== Zfp365 – Uncharacterized protein in Mus musculus ==

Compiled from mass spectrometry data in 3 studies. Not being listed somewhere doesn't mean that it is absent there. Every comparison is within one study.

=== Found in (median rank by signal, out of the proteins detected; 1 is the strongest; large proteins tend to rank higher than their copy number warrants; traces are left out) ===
* brain	no. 5200 of 7600 (1 study)
* thalamus	no. 5900 of 8800 (1 study)

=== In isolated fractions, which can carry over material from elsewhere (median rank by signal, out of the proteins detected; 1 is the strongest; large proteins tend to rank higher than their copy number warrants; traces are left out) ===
* striatum, synaptosomes	no. 1600 of 7800 (1 study)